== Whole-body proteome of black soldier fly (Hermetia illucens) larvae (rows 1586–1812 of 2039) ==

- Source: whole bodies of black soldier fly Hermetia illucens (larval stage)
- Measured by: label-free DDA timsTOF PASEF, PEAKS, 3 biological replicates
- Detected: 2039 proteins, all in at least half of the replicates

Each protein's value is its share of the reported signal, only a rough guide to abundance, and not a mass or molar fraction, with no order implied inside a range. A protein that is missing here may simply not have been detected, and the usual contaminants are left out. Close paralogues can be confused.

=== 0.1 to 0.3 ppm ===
peroxisomal membrane protein PEX14 (XP_037902432.1); endoplasmic reticulum metallopeptidase 1-like (XP_037902503.1); phospholipase A2 group XV-like (XP_037902793.1); vacuolar protein sorting-associated protein 28 homolog (XP_037902906.1); serine/threonine-protein phosphatase 2A activator-like (XP_037903011.1); protein FAM98B (XP_037903215.1); probable cytochrome P450 6a14 (XP_037903262.1); dolichyl-phosphate beta-glucosyltransferase (XP_037903397.1); probable cytochrome P450 6a20 (XP_037903427.1); protein seele (XP_037903605.1); proprotein convertase subtilisin/kexin type 5-like (XP_037903743.1).
pancreatic triacylglycerol lipase-like isoform X4 (XP_037903882.1); syntaxin-1A isoform X2 (XP_037903958.1); constitutive coactivator of PPAR-gamma-like protein 1 homolog isoform X4 (XP_037903990.1); microtubule-associated protein futsch-like isoform X1 (XP_037904146.1); E3 ubiquitin-protein ligase Nedd-4 isoform X8 (XP_037904260.1); lipase 3-like (XP_037904460.1); contactin-associated protein-like 2 isoform X2 (XP_037904510.1); motile sperm domain-containing protein 2-like (XP_037904716.1); rho GTPase-activating protein 68F (XP_037904734.1); 'protein I''m not dead yet (XP_037904994.1); IST1 homolog isoform X7 (XP_037905324.1).
uncharacterized protein LOC119648012 (XP_037905341.1); leucine-rich repeat-containing protein 59 (XP_037905441.1); glycine cleavage system H protein mitochondrial (XP_037905810.1); liver carboxylesterase-like (XP_037905831.1); uncharacterized protein LOC119648284 (XP_037905868.1); 26S proteasome non-ATPase regulatory subunit 4 (XP_037905997.1); uncharacterized protein LOC119648361 (XP_037906004.1); ATP synthase subunit beta mitochondrial (XP_037906110.1); cleft lip and palate transmembrane protein 1 homolog (XP_037906169.1); uncharacterized protein LOC119648644 (XP_037906343.1); hemicentin-1-like isoform X1 (XP_037906349.1).
glutathione S-transferase 1-like (XP_037906494.1); glutathione S-transferase 1-like (XP_037906495.1); UDP-glycosyltransferase UGT5 (XP_037906512.1); N-acetylgalactosamine kinase (XP_037906547.1); venom serine protease Bi-VSP (XP_037906654.1); glycerol-3-phosphate phosphatase-like (XP_037906920.1); fibrous sheath CABYR-binding protein (XP_037907022.1); pyridoxal kinase-like (XP_037907094.1); ATP-dependent (S)-NAD(P)H-hydrate dehydratase (XP_037907334.1); GMP synthase [glutamine-hydrolyzing] (XP_037907502.1); aldo-keto reductase family 1 member B1-like (XP_037907673.1).
COP9 signalosome complex subunit 3 (XP_037907855.1); chymotrypsin BI-like (XP_037907891.1); chymotrypsin BI-like (XP_037907893.1); cationic amino acid transporter 3 isoform X3 (XP_037908532.1); UDP-glycosyltransferase UGT5-like (XP_037908607.1); selenoprotein F (XP_037908694.1); inositol polyphosphate 5-phosphatase K isoform X2 (XP_037908978.1); serine/threonine-protein phosphatase 6 regulatory subunit 3 (XP_037909040.1); kinesin light chain isoform X3 (XP_037909110.1); protein MEMO1 (XP_037909465.1); translation initiation factor eIF-2B subunit alpha (XP_037909631.1).
V-type proton ATPase 116 kDa subunit a1-like isoform X2 (XP_037909787.1); serine protease 7-like (XP_037909905.1); adenylosuccinate synthetase isoform X2 (XP_037909925.1); N-acetyl-D-glucosamine kinase (XP_037909928.1); leucine carboxyl methyltransferase 1 (XP_037910337.1); retinol dehydrogenase 13-like (XP_037910371.1); eukaryotic initiation factor 4A-III (XP_037910461.1); signal recognition particle 14 kDa protein (XP_037910784.1); dolichol-phosphate mannosyltransferase subunit 1 (XP_037910799.1); protein CutA homolog (XP_037910839.1); probable galactose-1-phosphate uridylyltransferase (XP_037910956.1).
transcription elongation factor S-II isoform X1 (XP_037910974.1); phosphoribosyl pyrophosphate synthase-associated protein 2 isoform X1 (XP_037911160.1); uncharacterized protein LOC119651661 (XP_037911277.1); diphthine methyl ester synthase (XP_037911343.1); mitogen-activated protein kinase ERK-A isoform X3 (XP_037911420.1); ATPase H(+)-transporting accessory protein 2 (XP_037911635.1); protein disulfide-isomerase A5 (XP_037911856.1); adenylosuccinate lyase-like (XP_037911929.1); uncharacterized protein LOC119652140 (XP_037912008.1); alkyldihydroxyacetonephosphate synthase (XP_037912181.1); protein transport protein Sec24A (XP_037912184.1).
methylglutaconyl-CoA hydratase mitochondrial (XP_037912398.1); uncharacterized protein LOC119652444 (XP_037912514.1); ER lumen protein-retaining receptor (XP_037912671.1); nuclear pore complex protein Nup154 isoform X2 (XP_037912676.1); RNA-splicing ligase RtcB homolog (XP_037912765.1); phosphoribosylformylglycinamidine synthase (XP_037912809.1); probable cytochrome P450 6a23 (XP_037912886.1); uncharacterized protein LOC119652781 isoform X3 (XP_037913024.1); synaptic functional regulator FMR1 isoform X2 (XP_037913090.1); facilitated trehalose transporter Tret1 (XP_037913131.1); FAD-dependent oxidoreductase domain-containing protein 1-like (XP_037913157.1).
alpha-methylacyl-CoA racemase (XP_037913255.1); serine protease 7-like isoform X2 (XP_037913263.1); prion-like-(Q/N-rich) domain-bearing protein 25 (XP_037913424.1); probable phospholipid-transporting ATPase IIA isoform X3 (XP_037913735.1); ferrochelatase mitochondrial (XP_037913768.1); probable methylmalonate-semialdehyde dehydrogenase [acylating] mitochondrial (XP_037913889.1); beta-arrestin-1 isoform X2 (XP_037913967.1); guanine nucleotide-binding protein G(s) subunit alpha (XP_037914081.1); apoptosis-inducing factor 3 isoform X4 (XP_037914320.1); pyruvate dehydrogenase phosphatase regulatory subunit mitochondrial (XP_037914593.1); mitochondrial proton/calcium exchanger protein (XP_037914611.1).
uncharacterized protein LOC119653773 (XP_037914700.1); trypsin delta-like (XP_037914712.1); trypsin beta-like (XP_037914715.1); reticulon-1-A isoform X5 (XP_037914747.1); dnaJ homolog subfamily C member 11 (XP_037914942.1); alpha-amylase-related protein-like (XP_037915006.1); mitochondrial import receptor subunit TOM70 isoform X2 (XP_037915060.1); trypsin 3A1-like (XP_037915155.1); U6 snRNA-associated Sm-like protein LSm8 (XP_037915420.1); glycerol-3-phosphate dehydrogenase mitochondrial isoform X2 (XP_037915613.1); polyadenylate-binding protein-interacting protein 1 isoform X4 (XP_037915927.1).
6-phosphogluconolactonase (XP_037915992.1); proteasome-associated protein ECM29 homolog (XP_037916027.1); uncharacterized protein LOC119654651 (XP_037916067.1); crustapain-like (XP_037916221.1); larval/pupal cuticle protein H1C-like (XP_037916285.1); neurogenic protein mastermind (XP_037916355.1); 2-methoxy-6-polyprenyl-1 4-benzoquinol methylase mitochondrial (XP_037916363.1); farnesol dehydrogenase-like (XP_037916517.1); proteasomal ubiquitin receptor ADRM1 homolog isoform X2 (XP_037916614.1); lysozyme 2-like (XP_037916627.1); esterase B1-like isoform X2 (XP_037916888.1).
histone H1-like isoform X2 (XP_037917034.1); histone H1 orphon-like (XP_037917049.1); guanylate kinase isoform X1 (XP_037917452.1); aquaporin AQPAn.G (XP_037917759.1); cubilin homolog (XP_037918254.1); cytochrome P450 4d2-like (XP_037918306.1); esterase E4-like (XP_037918329.1); probable cytochrome P450 4d14 (XP_037918771.1); mitochondrial import inner membrane translocase subunit Tim9 (XP_037918889.1); ubiquitin-conjugating enzyme E2 H (XP_037919129.1); cystathionine beta-synthase-like protein (XP_037919183.1).
integrin alpha-PS1 isoform X2 (XP_037919251.1); uncharacterized protein LOC119656766 (XP_037919275.1); pre-mRNA-processing factor 39 (XP_037919381.1); uncharacterized protein LOC119656825 (XP_037919397.1); thioredoxin domain-containing protein 5 homolog isoform X2 (XP_037919439.1); ubiquitin-like modifier-activating enzyme 5 (XP_037919455.1); vesicle-fusing ATPase 1-like (XP_037919485.1); ras-related protein Rab-10 (XP_037919668.1); AP-3 complex subunit delta isoform X3 (XP_037919686.1); uncharacterized protein LOC119657042 (XP_037919723.1); glycine-rich cell wall structural protein-like (XP_037919739.1).
endocuticle structural glycoprotein SgAbd-2-like (XP_037919873.1); uncharacterized protein LOC119657194 (XP_037919926.1); myrosinase 1-like (XP_037919937.1); NIF3-like protein 1 (XP_037919969.1); uncharacterized protein LOC119657256 (XP_037920012.1); uncharacterized protein LOC119657261 (XP_037920018.1); pyridoxal-dependent decarboxylase domain-containing protein 1 (XP_037920115.1); nuclear pore complex protein Nup93-1-like (XP_037920195.1); cytochrome P450 4g1-like (XP_037920289.1); ctenidin-1-like (XP_037920322.1); putative cystathionine gamma-lyase 2 (XP_037920407.1).
2-amino-3-ketobutyrate coenzyme A ligase mitochondrial (XP_037920488.1); sorting nexin-32 isoform X2 (XP_037920519.1); lipoamide acyltransferase component of branched-chain alpha-keto acid dehydrogenase complex mitochondrial (XP_037920694.1); mucin-17 isoform X2 (XP_037920785.1); protein spaetzle-like isoform X4 (XP_037920837.1); cell surface glycoprotein 1 isoform X2 (XP_037921081.1); beta-lactamase-like protein 2 homolog (XP_037921214.1); CD109 antigen-like isoform X13 (XP_037921216.1); tether containing UBX domain for GLUT4 (XP_037921222.1); complex I assembly factor ACAD9 mitochondrial (XP_037921227.1); cytochrome P450 CYP12A2-like isoform X1 (XP_037921267.1).
uncharacterized protein LOC119658176 (XP_037921371.1); glutathione hydrolase 1 proenzyme (XP_037921610.1); translation initiation factor eIF-2B subunit beta (XP_037921635.1); probable cytochrome P450 12a4 mitochondrial (XP_037921661.1); uncharacterized protein LOC119658383 (XP_037921677.1); troponin I isoform X14 (XP_037921698.1); ras GTPase-activating protein-binding protein 2 (XP_037921904.1); carboxypeptidase B-like (XP_037921931.1); carboxypeptidase B-like (XP_037921933.1); multidrug resistance-associated protein 4-like (XP_037921940.1); uncharacterized protein LOC119658614 isoform X1 (XP_037922032.1).
oligopeptidase A (XP_037922088.1); calcium/calmodulin-dependent protein kinase kinase 1 (XP_037922129.1); nuclear receptor coactivator 7 isoform X23 (XP_037922199.1); uncharacterized protein LOC119658712 isoform X1 (XP_037922255.1); uncharacterized protein LOC119658740 (XP_037922342.1); uncharacterized protein LOC119658747 (XP_037922357.1); CD81 protein (XP_037922539.1); uncharacterized protein LOC119658957 (XP_037922758.1); endothelin-converting enzyme 2-like (XP_037923022.1); 32 kDa beta-galactoside-binding lectin (XP_037923076.1); larval cuticle protein 1-like (XP_037923132.1).
mitochondrial import inner membrane translocase subunit TIM16 (XP_037923147.1); protein sly1 homolog (XP_037923182.1); armadillo repeat-containing protein 6 homolog isoform X2 (XP_037923192.1); coiled-coil domain-containing protein 115 (XP_037923241.1); actin-related protein 1 (XP_037923259.1); FERM ARHGEF and pleckstrin domain-containing protein 1-like isoform X2 (XP_037923278.1); MYG1 protein (XP_037923350.1); ubiquinone biosynthesis protein COQ9 mitochondrial (XP_037923358.1); phenoloxidase 2-like (XP_037923457.1); serine protease snake-like (XP_037923590.1); vitellin-degrading protease-like (XP_037923884.1).
uncharacterized protein LOC119659708 (XP_037923889.1); serine protease snake-like (XP_037924039.1); phagocyte signaling-impaired protein (XP_037924140.1); uncharacterized protein LOC119660095 (XP_037924400.1); ruvB-like helicase 1 (XP_037924443.1); protein takeout-like (XP_037924473.1); protein farnesyltransferase subunit beta (XP_037924587.1); dynein light chain Tctex-type (XP_037924698.1); phospholipid scramblase 1 isoform X2 (XP_037924727.1); uncharacterized protein LOC119660338 isoform X2 (XP_037924752.1); lysosomal aspartic protease-like (XP_037924815.1).
antigen 5 like allergen Cul n 1-like (XP_037924860.1); uncharacterized protein LOC119660430 (XP_037924908.1); multidrug resistance-associated protein 4-like isoform X1 (XP_037925198.1); heterogeneous nuclear ribonucleoprotein 27C-like (XP_037925461.1); aminomethyltransferase mitochondrial (XP_037925481.1); epidermal growth factor receptor kinase substrate 8-like protein 1 (XP_037925585.1); proteoglycan 4 (XP_037925613.1); myotrophin (XP_037925836.1); very-long-chain (3R)-3-hydroxyacyl-CoA dehydratase (XP_037926000.1); ubiquitin-fold modifier-conjugating enzyme 1 (XP_037926402.1); farnesol dehydrogenase-like (XP_037926628.1).
cullin-4A (XP_037926843.1); cullin-2 (XP_037927056.1); oxysterol-binding protein-related protein 9 (XP_037927083.1); uncharacterized protein LOC119661720 (XP_037927103.1); uncharacterized protein LOC119661726 (XP_037927119.1); lectizyme-like (XP_037927172.1); peroxisomal membrane protein 11A (XP_037927201.1).